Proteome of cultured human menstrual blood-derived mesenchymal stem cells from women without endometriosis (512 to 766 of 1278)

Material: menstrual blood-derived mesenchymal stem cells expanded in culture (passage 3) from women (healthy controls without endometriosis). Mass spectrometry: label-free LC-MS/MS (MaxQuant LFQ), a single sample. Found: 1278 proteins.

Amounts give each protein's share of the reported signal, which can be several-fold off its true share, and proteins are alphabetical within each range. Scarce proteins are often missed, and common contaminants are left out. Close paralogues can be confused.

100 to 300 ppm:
Gene,Name
AARS1,"Alanine--tRNA ligase, cytoplasmic"
ACO1,Cytoplasmic aconitate hydratase
ACOT7,Cytosolic acyl coenzyme A thioester hydrolase
AHCY,Adenosylhomocysteinase
AHSA1,Activator of 90 kDa heat shock protein ATPase homolog 1
AK1,Adenylate kinase isoenzyme 1
ANP32A,Acidic leucine-rich nuclear phosphoprotein 32 family member A
ANXA4,Annexin A4
ANXA7,Annexin A7
AP2A1,AP-2 complex subunit alpha-1
AP2A2,AP-2 complex subunit alpha-2
AP2M1,AP-2 complex subunit mu
AP2S1,AP-2 complex subunit sigma
APEX1,DNA repair nuclease/redox regulator APEX1
ARL1,ADP-ribosylation factor-like protein 1
ARMC9,LisH domain-containing protein ARMC9
ATIC,Bifunctional purine biosynthesis protein ATIC
ATP6V1A,V-type proton ATPase catalytic subunit A
ATP6V1E1,V-type proton ATPase subunit E 1
BAX,Apoptosis regulator BAX
BCLAF1,Bcl-2-associated transcription factor 1
BGN,Biglycan
BTF3L4,Transcription factor BTF3 homolog 4
BZW1,eIF5-mimic protein 2
CANX,Calnexin
CAP2,Adenylyl cyclase-associated protein 2
CAPN1,Calpain-1 catalytic subunit
CAPRIN1,Caprin-1
CARS1,"Cysteine--tRNA ligase, cytoplasmic"
CAST,Calpastatin
CBR1,Carbonyl reductase [NADPH] 1
CDC37,Hsp90 co-chaperone Cdc37
CDV3,Protein CDV3 homolog
CIRBP,Cold-inducible RNA-binding protein
CKB,Creatine kinase B-type
CLTA,Clathrin light chain A
CMPK1,UMP-CMP kinase
CNDP2,Cytosolic non-specific dipeptidase
CNPY2,Canopy FGF signaling regulator 2
COLGALT1,Procollagen galactosyltransferase 1
COPA,Coatomer subunit alpha
COPB2,Coatomer subunit beta'
COPE,Coatomer subunit epsilon
COPG1,Coatomer subunit gamma-1
COPZ1,Coatomer subunit zeta-1
CORO1B,Coronin-1B
CPPED1,Serine/threonine-protein phosphatase CPPED1
CRTAP,Cartilage-associated protein
CSTF2,Cleavage stimulation factor subunit 2
CTSL,Procathepsin L
CTSZ,Cathepsin Z
CTTN,Src substrate cortactin
CUTA,Protein CutA
CYB5R3,NADH-cytochrome b5 reductase 3
CYCS,Cytochrome c
DARS1,"Aspartate--tRNA ligase, cytoplasmic"
DBI,Acyl-CoA-binding protein
DBNL,Drebrin-like protein
DDB1,DNA damage-binding protein 1
DDX1,ATP-dependent RNA helicase DDX1
DDX5,Probable ATP-dependent RNA helicase DDX5
DDX6,Probable ATP-dependent RNA helicase DDX6
DHX15,ATP-dependent RNA helicase DHX15
DNMBP,Dynamin-binding protein
DYNC1I2,Cytoplasmic dynein 1 intermediate chain 2
DYNLT3,Dynein light chain Tctex-type 3
EFTUD2,116 kDa U5 small nuclear ribonucleoprotein component
EHD1,EH domain-containing protein 1
EIF2S1,Eukaryotic translation initiation factor 2 subunit 1
EIF2S3/EIF2S3B,Eukaryotic translation initiation factor 2 subunit 3
EIF3A,Eukaryotic translation initiation factor 3 subunit A
EIF3B,Eukaryotic translation initiation factor 3 subunit B
EIF3C/EIF3CL,Eukaryotic translation initiation factor 3 subunit C
EIF3M,Eukaryotic translation initiation factor 3 subunit M
EIF4A3,Eukaryotic initiation factor 4A-III
EIF4E,Eukaryotic translation initiation factor 4E
EIF5B,Eukaryotic translation initiation factor 5B
EIF6,Eukaryotic translation initiation factor 6
ELAVL1,ELAV-like protein 1
ELOB,Elongin-B
ENAH,Protein enabled homolog
EPPK1,Epiplakin
EPRS1,Bifunctional glutamate/proline--tRNA ligase
ERP29,Endoplasmic reticulum resident protein 29
ESD,S-formylglutathione hydrolase
FAM114A1,Protein NOXP20
FARSA,Phenylalanine--tRNA ligase alpha subunit
FBL,rRNA 2'-O-methyltransferase fibrillarin
FERMT2,Fermitin family homolog 2
FH,"Fumarate hydratase, mitochondrial"
FHL1,Four and a half LIM domains protein 1
FILIP1L,Filamin A-interacting protein 1-like
FKBP9,Peptidyl-prolyl cis-trans isomerase FKBP9
FUBP3,Far upstream element-binding protein 3
GBA1,Lysosomal acid glucosylceramidase
GBP1/GBP2,Guanylate-binding protein 1
GDI1,Rab GDP dissociation inhibitor alpha
GET3,ATPase GET3
GLG1,Golgi apparatus protein 1
GMPS,GMP synthase [glutamine-hydrolyzing]
GNB2,Guanine nucleotide-binding protein G(I)/G(S)/G(T) subunit beta-2
GRN,Progranulin
GSTM3,Glutathione S-transferase Mu 3
H2AZ2/H2AZ1,Histone H2A.V
H3-3A,Histone H3.3
H4C1,Histone H4
HARS1,"Histidine--tRNA ligase, cytoplasmic"
HDGF,Hepatoma-derived growth factor
HEBP1,Heme-binding protein 1
HK1,Hexokinase-1
HLA-C,"HLA class I histocompatibility antigen, C alpha chain"
HNRNPDL,Heterogeneous nuclear ribonucleoprotein D-like
HNRNPF,Heterogeneous nuclear ribonucleoprotein F
HNRNPH3,Heterogeneous nuclear ribonucleoprotein H3
HNRNPR,Heterogeneous nuclear ribonucleoprotein R
HNRNPUL1,Heterogeneous nuclear ribonucleoprotein U-like protein 1
HNRNPUL2,Heterogeneous nuclear ribonucleoprotein U-like protein 2
HSPA4,Heat shock 70 kDa protein 4
HSPD1,"60 kDa heat shock protein, mitochondrial"
HTRA1,Serine protease HTRA1
HUWE1,E3 ubiquitin-protein ligase HUWE1
IDH1,Isocitrate dehydrogenase [NADP] cytoplasmic
INF2,Inverted formin-2
IPO5,Importin-5
ITGAV,Integrin alpha-V
JPT2,Jupiter microtubule associated homolog 2
KARS1,Lysine--tRNA ligase
KIF5B,Kinesin-1 heavy chain
KPNA4,Importin subunit alpha-3
KRT19,"Keratin, type I cytoskeletal 19"
KTN1,Kinectin
LIMA1,LIM domain and actin-binding protein 1
LMO7,LIM domain only protein 7
LRRC59,Leucine-rich repeat-containing protein 59
LTA4H,Leukotriene A-4 hydrolase
LUC7L2,Putative RNA-binding protein Luc7-like 2
MAPK1,Mitogen-activated protein kinase 1
MAPRE1,Microtubule-associated protein RP/EB family member 1
MAT2A,S-adenosylmethionine synthase isoform type-2
MAT2B,Methionine adenosyltransferase 2 subunit beta
MGLL,Monoglyceride lipase
MRC2,C-type mannose receptor 2
MTHFD1,"C-1-tetrahydrofolate synthase, cytoplasmic"
NAGK,N-acetyl-D-glucosamine kinase
NAP1L4,Nucleosome assembly protein 1-like 4
NEXN,Nexilin
NPEPPS,Puromycin-sensitive aminopeptidase
NUMA1,Nuclear mitotic apparatus protein 1
OLA1,Obg-like ATPase 1
OTUB1,Ubiquitin thioesterase OTUB1
P3H1,Prolyl 3-hydroxylase 1
P4HA1,Prolyl 4-hydroxylase subunit alpha-1
PAPSS2,Bifunctional 3'-phosphoadenosine 5'-phosphosulfate synthase 2
PAWR,PRKC apoptosis WT1 regulator protein
PCMT1,Protein-L-isoaspartate(D-aspartate) O-methyltransferase
PDCD6,Programmed cell death protein 6
PDCD6IP,Programmed cell death 6-interacting protein
PDLIM2,PDZ and LIM domain protein 2
PEA15,Astrocytic phosphoprotein PEA-15
PGM3,Phosphoacetylglucosamine mutase
PICALM,Phosphatidylinositol-binding clathrin assembly protein
PIN1,Peptidyl-prolyl cis-trans isomerase NIMA-interacting 1
PLOD1,"Procollagen-lysine,2-oxoglutarate 5-dioxygenase 1"
PLOD2,"Procollagen-lysine,2-oxoglutarate 5-dioxygenase 2"
PLPBP,Pyridoxal phosphate homeostasis protein
PML,Protein PML
PPA1,Inorganic pyrophosphatase
PPP1CA,Serine/threonine-protein phosphatase PP1-alpha catalytic subunit
PPP1R14B,Protein phosphatase 1 regulatory subunit 14B
PRCP,Lysosomal Pro-X carboxypeptidase
PRDX3,"Thioredoxin-dependent peroxide reductase, mitochondrial"
PRDX4,Peroxiredoxin-4
PRKDC,DNA-dependent protein kinase catalytic subunit
PRMT1,Protein arginine N-methyltransferase 1
PRPF19,Pre-mRNA-processing factor 19
PRPF8,Pre-mRNA-processing-splicing factor 8
PRRC1,Protein PRRC1
PSMA2,Proteasome subunit alpha type-2
PSMA4,Proteasome subunit alpha type-4
PSMB4,Proteasome subunit beta type-4
PSMB6,Proteasome subunit beta type-6
PSMC1,26S proteasome regulatory subunit 4
PSMC5,26S proteasome regulatory subunit 8
PSMC6,26S proteasome regulatory subunit 10B
PSMD1,26S proteasome non-ATPase regulatory subunit 1
PSMD11,26S proteasome non-ATPase regulatory subunit 11
PSMD12,26S proteasome non-ATPase regulatory subunit 12
PSMD14,26S proteasome non-ATPase regulatory subunit 14
PSMD2,26S proteasome non-ATPase regulatory subunit 2
PSMD7,26S proteasome non-ATPase regulatory subunit 7
PSME2,Proteasome activator complex subunit 2
PTGR1,Prostaglandin reductase 1
PXDN,Peroxidasin homolog
QPRT,Nicotinate-nucleotide pyrophosphorylase [carboxylating]
RAB11B/RAB11A,Ras-related protein Rab-11B
RAB5C,Ras-related protein Rab-5C
RALY,RNA-binding protein Raly
RAP1GDS1,Rap1 GTPase-GDP dissociation stimulator 1
RARS1,"Arginine--tRNA ligase, cytoplasmic"
RBBP4,Histone-binding protein RBBP4
RCN3,Reticulocalbin-3
RECQL,ATP-dependent DNA helicase Q1
RNPEP,Aminopeptidase B
RO60,RNA-binding protein RO60
RPL32,Large ribosomal subunit protein eL32
RPL35A,Large ribosomal subunit protein eL33
RPS14,Small ribosomal subunit protein uS11
RRBP1,Ribosome-binding protein 1
RTCB,RNA-splicing ligase RtcB homolog
RTN4,Reticulon
RTRAF,"RNA transcription, translation and transport factor protein"
RUVBL1,RuvB-like 1
S100A13,Protein S100-A13
SCPEP1,Retinoid-inducible serine carboxypeptidase
SEC22B,Vesicle-trafficking protein SEC22b
SERBP1,SERPINE1 mRNA-binding protein 1
SERPINB6,Serpin B6
SF3B2,Splicing factor 3B subunit 2
SKP1,S-phase kinase-associated protein 1
SLC2A1,"Solute carrier family 2, facilitated glucose transporter member 1"
SNRNP70,U1 small nuclear ribonucleoprotein 70 kDa
SNRPD2,Small nuclear ribonucleoprotein Sm D2
SNRPF,Small nuclear ribonucleoprotein F
SNRPG/SNRPGP15,Small nuclear ribonucleoprotein G
SPON2,Spondin-2
SPTAN1,"Spectrin alpha chain, non-erythrocytic 1"
SRI,Sorcin
SRP9,Signal recognition particle 9 kDa protein
SRSF7,Serine/arginine-rich splicing factor 7
STAT1,Signal transducer and activator of transcription 1-alpha/beta
STOM,Stomatin
SUB1,Activated RNA polymerase II transcriptional coactivator p15
SURF4,Surfeit locus protein 4
TARS1,"Threonine--tRNA ligase 1, cytoplasmic"
TES,Testin
TMOD3,Tropomodulin-3
TNPO1,Transportin-1
TRIO,Triple functional domain protein
TWF2,Twinfilin-2
TXNDC12,Thioredoxin domain-containing protein 12
TXNDC17,Thioredoxin domain-containing protein 17
U2AF1/U2AF1L4,Splicing factor U2AF 35 kDa subunit
U2AF2,Splicing factor U2AF 65 kDa subunit
UBAP2L,Ubiquitin-associated protein 2-like
UBE2D3/UBE2D2,Ubiquitin-conjugating enzyme E2 D3
UBQLN1/UBQLN4/UBQLN2,Ubiquilin-1
UGGT1,UDP-glucose:glycoprotein glucosyltransferase 1
UGP2,UTP--glucose-1-phosphate uridylyltransferase
USP14,Ubiquitin carboxyl-terminal hydrolase 14
USP5,Ubiquitin carboxyl-terminal hydrolase 5
VARS1,Valine--tRNA ligase
VDAC1,Non-selective voltage-gated ion channel VDAC1
VPS35,Vacuolar protein sorting-associated protein 35
XPO1,Exportin-1
YARS1,"Tyrosine--tRNA ligase, cytoplasmic"